At5g40020 Pathogenesis-related thaumatin superfamily protein in Arabidopsis thaliana

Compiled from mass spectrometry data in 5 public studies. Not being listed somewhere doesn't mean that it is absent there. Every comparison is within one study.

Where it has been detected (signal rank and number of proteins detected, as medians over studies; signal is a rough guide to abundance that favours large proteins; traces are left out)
  leaf | rank 2500 of 4300 (1 study)
  root | rank 5000 of 7800 (2 studies, 4800 to 5200)

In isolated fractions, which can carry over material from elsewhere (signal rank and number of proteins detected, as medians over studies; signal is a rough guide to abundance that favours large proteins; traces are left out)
  leaf, cell wall | rank 510 of 2300 (1 study)

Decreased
  cold acclimation vs non-acclimated — apoplastic cell wall-associated proteins extracted with CaCl2 from rosettes of Arabidopsis thaliana accession Col-0 — 1.7x (n=4)